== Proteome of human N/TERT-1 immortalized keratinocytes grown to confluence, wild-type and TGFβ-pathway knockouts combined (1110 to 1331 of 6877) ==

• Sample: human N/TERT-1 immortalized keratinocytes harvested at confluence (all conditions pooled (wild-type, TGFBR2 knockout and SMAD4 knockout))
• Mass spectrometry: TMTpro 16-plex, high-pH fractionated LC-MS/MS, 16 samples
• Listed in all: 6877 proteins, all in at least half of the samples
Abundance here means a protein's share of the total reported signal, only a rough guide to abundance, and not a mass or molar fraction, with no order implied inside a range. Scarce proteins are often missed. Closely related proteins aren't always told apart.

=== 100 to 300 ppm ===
• AASS – Alpha-aminoadipic semialdehyde synthase, mitochondrial
• ACTL6A – Actin-like protein 6A
• ACTR2 – Actin-related protein 2
• ADNP – Activity-dependent neuroprotector homeobox protein
• ALDH9A1 – 4-trimethylaminobutyraldehyde dehydrogenase
• ALG5 – Dolichyl-phosphate beta-glucosyltransferase
• ANO6 – Anoctamin-6
• ANXA5 – Annexin A5
• AP1B1 – AP-1 complex subunit beta-1
• ARF3 – ADP-ribosylation factor 3
• ARID1A – AT-rich interactive domain-containing protein 1A
• ATP1B1 – Sodium/potassium-transporting ATPase subunit beta-1
• ATP5MF – ATP synthase F(0) complex subunit f, mitochondrial
• ATP5MG – ATP synthase F(0) complex subunit g, mitochondrial
• ATP5PF – ATP synthase peripheral stalk subunit F6, mitochondrial
• ATP6V0D1 – V-type proton ATPase subunit d 1
• ATRX – Transcriptional regulator ATRX
• B2M – Beta-2-microglobulin
• BOD1L1 – Biorientation of chromosomes in cell division protein 1-like 1
• BYSL – Bystin
• BZW1 – eIF5-mimic protein 2
• CARS2 – Probable cysteine--tRNA ligase, mitochondrial
• CAVIN3 – Caveolae-associated protein 3
• CBX5 – Chromobox protein homolog 5
• CDCP1 – CUB domain-containing protein 1
• CES2 – Cocaine esterase
• CHERP – Calcium homeostasis endoplasmic reticulum protein
• CHP1 – Calcineurin B homologous protein 1
• CMAS – N-acylneuraminate cytidylyltransferase
• CPOX – Oxygen-dependent coproporphyrinogen-III oxidase, mitochondrial
• CPSF3 – Cleavage and polyadenylation specificity factor subunit 3
• CRNKL1 – Crooked neck-like protein 1
• CSDE1 – Cold shock domain-containing protein E1
• CUL4B – Cullin-4B
• DDX24 – ATP-dependent RNA helicase DDX24
• DDX56 – Probable ATP-dependent RNA helicase DDX56
• DHRS1 – Dehydrogenase/reductase SDR family member 1
• DHX29 – ATP-dependent RNA helicase DHX29
• DNAJC10 – DnaJ homolog subfamily C member 10
• DNAJC11 – DnaJ homolog subfamily C member 11
• DNAJC5 – DnaJ homolog subfamily C member 5
• DYNLL1 – Dynein light chain 1, cytoplasmic
• ECI1 – Enoyl-CoA delta isomerase 1, mitochondrial
• EFNB1 – Ephrin-B1
• EHD2 – EH domain-containing protein 2
• EIF2AK2 – Interferon-induced, double-stranded RNA-activated protein kinase
• EIF3G – Eukaryotic translation initiation factor 3 subunit G
• EIF3M – Eukaryotic translation initiation factor 3 subunit M
• EIF5A – Eukaryotic translation initiation factor 5A-1
• FASTKD2 – FAST kinase domain-containing protein 2, mitochondrial
• FASTKD5 – FAST kinase domain-containing protein 5, mitochondrial
• FIS1 – Mitochondrial fission 1 protein
• FKBP5 – Peptidyl-prolyl cis-trans isomerase FKBP5
• FLII – Protein flightless-1 homolog
• FLOT1 – Flotillin-1
• FLOT2 – Flotillin-2
• FLRT3 – Leucine-rich repeat transmembrane protein FLRT3
• GARS1 – Glycine--tRNA ligase
• GCN1 – Stalled ribosome sensor GCN1
• GNA13 – Guanine nucleotide-binding protein subunit alpha-13
• GNAI3 – Guanine nucleotide-binding protein G(i) subunit alpha-3
• GNPAT – Dihydroxyacetone phosphate acyltransferase
• GPX1 – Glutathione peroxidase 1
• HCCS – Holocytochrome c-type synthase
• HMGN1 – Non-histone chromosomal protein HMG-14
• HMGN2 – Non-histone chromosomal protein HMG-17
• HNRNPA0 – Heterogeneous nuclear ribonucleoprotein A0
• HRAS – GTPase HRas
• HSPA4 – Heat shock 70 kDa protein 4
• HSPH1 – Heat shock protein 105 kDa
• HTATSF1 – 17S U2 SnRNP complex component HTATSF1
• ITPR2 – Inositol 1,4,5-trisphosphate-gated calcium channel ITPR2
• ITPRID2 – Protein ITPRID2
• KDM1A – Lysine-specific histone demethylase 1A
• KDSR – 3-ketodihydrosphingosine reductase
• KIF5B – Kinesin-1 heavy chain
• KRR1 – KRR1 small subunit processome component homolog
• LAMB2 – Laminin subunit beta-2
• LAMTOR3 – Ragulator complex protein LAMTOR3
• LARP1 – La-related protein 1
• LARP7 – La-related protein 7
• LARS1 – Leucine--tRNA ligase, cytoplasmic
• LEMD2 – LEM domain-containing protein 2
• LMO7 – LIM domain only protein 7
• LNPK – Endoplasmic reticulum junction formation protein lunapark
• LSM2 – U6 snRNA-associated Sm-like protein LSm2
• LUC7L3 – Luc7-like protein 3
• MAGT1 – Dolichyl-diphosphooligosaccharide--protein glycosyltransferase subunit MAGT1
• MAIP1 – m-AAA protease-interacting protein 1, mitochondrial
• MAN2B1 – Lysosomal alpha-mannosidase
• MANBA – Beta-mannosidase
• MAVS – Mitochondrial antiviral-signaling protein
• MBOAT7 – Membrane-bound acylglycerophosphatidylinositol O-acyltransferase MBOAT7
• MCU – Calcium uniporter protein, mitochondrial
• MFAP1 – Microfibrillar-associated protein 1
• MIA2 – Melanoma inhibitory activity protein 2
• MICU1 – Calcium uptake protein 1, mitochondrial
• MPHOSPH10 – U3 small nucleolar ribonucleoprotein protein MPP10
• MRPL12 – Large ribosomal subunit protein bL12m
• MRPL17 – Large ribosomal subunit protein bL17m
• MRPL19 – Large ribosomal subunit protein bL19m
• MRPL38 – Large ribosomal subunit protein mL38
• MRPL44 – Large ribosomal subunit protein mL44
• MRPL48 – Large ribosomal subunit protein mL48
• MRPS15 – Small ribosomal subunit protein uS15m
• MRPS26 – Small ribosomal subunit protein mS26
• MRPS28 – Small ribosomal subunit protein bS1m
• MT-CO2 – Cytochrome c oxidase subunit 2
• MTPAP – Poly(A) RNA polymerase, mitochondrial
• NCEH1 – Neutral cholesterol ester hydrolase 1
• NCSTN – Nicastrin
• NDUFS8 – NADH dehydrogenase [ubiquinone] iron-sulfur protein 8, mitochondrial
• NENF – Neudesin
• NFS1 – Cysteine desulfurase
• NIFK – MKI67 FHA domain-interacting nucleolar phosphoprotein
• NIPSNAP2 – Protein NipSnap homolog 2
• NOC4L – Nucleolar complex protein 4 homolog
• NOL11 – Nucleolar protein 11
• NOTCH1 – Neurogenic locus notch homolog protein 1
• NUMB – Protein numb homolog
• NUP188 – Nucleoporin NUP188
• NUP54 – Nucleoporin p54
• NUP85 – Nuclear pore complex protein Nup85
• OAS3 – 2'-5'-oligoadenylate synthase 3
• OS9 – Protein OS-9
• P3H2 – Prolyl 3-hydroxylase 2
• PABPC4 – Polyadenylate-binding protein 4
• PABPN1 – Polyadenylate-binding protein 2
• PACSIN3 – Protein kinase C and casein kinase substrate in neurons protein 3
• PDCD6IP – Programmed cell death 6-interacting protein
• PDHX – Pyruvate dehydrogenase protein X component, mitochondrial
• PDPR – Pyruvate dehydrogenase phosphatase regulatory subunit, mitochondrial
• PI4K2A – Phosphatidylinositol 4-kinase type 2-alpha
• PICALM – Phosphatidylinositol-binding clathrin assembly protein
• PLBD2 – Putative phospholipase B-like 2
• PLEKHA5 – Pleckstrin homology domain-containing family A member 5
• PNPLA6 – Patatin-like phospholipase domain-containing protein 6
• PON2 – Serum paraoxonase/arylesterase 2
• PPIC – Peptidyl-prolyl cis-trans isomerase C
• PPP1R18 – Phostensin
• PRDX1 – Peroxiredoxin-1
• PRORP – Mitochondrial ribonuclease P catalytic subunit
• PRPF3 – U4/U6 small nuclear ribonucleoprotein Prp3
• PRPF31 – U4/U6 small nuclear ribonucleoprotein Prp31
• PRPF4 – U4/U6 small nuclear ribonucleoprotein Prp4
• PSMA5 – Proteasome subunit alpha type-5
• PSMD14 – 26S proteasome non-ATPase regulatory subunit 14
• PTGES2 – Prostaglandin E synthase 2
• PYCR2 – Pyrroline-5-carboxylate reductase 2
• PYGL – Glycogen phosphorylase, liver form
• QARS1 – Glutamine--tRNA ligase
• RAB13 – Ras-related protein Rab-13
• RAB25 – Ras-related protein Rab-25
• RAB32 – Ras-related protein Rab-32
• RAB35 – Ras-related protein Rab-35
• RAP2B – Ras-related protein Rap-2b
• RBBP6 – E3 ubiquitin-protein ligase RBBP6
• RBM22 – Pre-mRNA-splicing factor RBM22
• RBM6 – RNA-binding protein 6
• RBM8A – RNA-binding protein 8A
• RMDN1 – Regulator of microtubule dynamics protein 1
• RPL10 – Large ribosomal subunit protein uL16
• RPL22 – Large ribosomal subunit protein eL22
• RPL7L1 – Ribosomal protein uL30-like
• RPLP1 – Large ribosomal subunit protein P1
• RPS10 – Small ribosomal subunit protein eS10
• RPS20 – Small ribosomal subunit protein uS10
• RPS28 – Small ribosomal subunit protein eS28
• SAFB2 – Scaffold attachment factor B2
• SARNP – SAP domain-containing ribonucleoprotein
• SART3 – Spliceosome associated factor 3, U4/U6 recycling protein
• SDC4 – Syndecan-4
• SDF4 – 45 kDa calcium-binding protein
• SEC61B – Protein transport protein Sec61 subunit beta
• SEH1L – Nucleoporin SEH1
• SF3A2 – Splicing factor 3A subunit 2
• SFXN3 – Sideroflexin-3
• SIN3A – Paired amphipathic helix protein Sin3a
• SLC12A2 – Solute carrier family 12 member 2
• SLC25A12 – Electrogenic aspartate/glutamate antiporter SLC25A12, mitochondrial
• SMARCA1 – SWI/SNF-related matrix-associated actin-dependent regulator of chromatin subfamily A member 1
• SMARCE1 – SWI/SNF-related matrix-associated actin-dependent regulator of chromatin subfamily E member 1
• SNRPB2 – U2 small nuclear ribonucleoprotein B''
• SNTB2 – Beta-2-syntrophin
• SPTLC2 – Serine palmitoyltransferase 2
• SRRM1 – Serine/arginine repetitive matrix protein 1
• SRSF10 – Serine/arginine-rich splicing factor 10
• SRSF11 – Serine/arginine-rich splicing factor 11
• STAU1 – Double-stranded RNA-binding protein Staufen homolog 1
• STOM – Stomatin
• STX7 – Syntaxin-7
• TAPBP – Tapasin
• TBL1XR1 – F-box-like/WD repeat-containing protein TBL1XR1
• TCIRG1 – V-type proton ATPase 116 kDa subunit a 3
• TEX10 – Testis-expressed protein 10
• TGM1 – Protein-glutamine gamma-glutamyltransferase K
• THBS2 – Thrombospondin-2
• THOC1 – THO complex subunit 1
• TIMM50 – Mitochondrial import inner membrane translocase subunit TIM50
• TMED5 – Transmembrane emp24 domain-containing protein 5
• TMPO – Lamina-associated polypeptide 2, isoform alpha
• TNPO1 – Transportin-1
• TSPO – Translocator protein
• TWF1 – Twinfilin-1
• TXNDC12 – Thioredoxin domain-containing protein 12
• UBXN4 – UBX domain-containing protein 4
• UQCRB – Cytochrome b-c1 complex subunit 7
• USP10 – Ubiquitin carboxyl-terminal hydrolase 10
• UTP11 – Probable U3 small nucleolar RNA-associated protein 11
• UTP4 – U3 small nucleolar RNA-associated protein 4 homolog
• VAMP8 – Vesicle-associated membrane protein 8
• VIRMA – Protein virilizer homolog
• VPS35 – Vacuolar protein sorting-associated protein 35
• VPS45 – Vacuolar protein sorting-associated protein 45
• WBP11 – WW domain-binding protein 11
• WDR12 – Ribosome biogenesis protein WDR12
• WDR46 – WD repeat-containing protein 46
• YARS2 – Tyrosine--tRNA ligase, mitochondrial
• YWHAG – 14-3-3 protein gamma
• ZC3H14 – Zinc finger CCCH domain-containing protein 14
• ZC3H18 – Zinc finger CCCH domain-containing protein 18
• ZMYND8 – MYND-type zinc finger-containing chromatin reader ZMYND8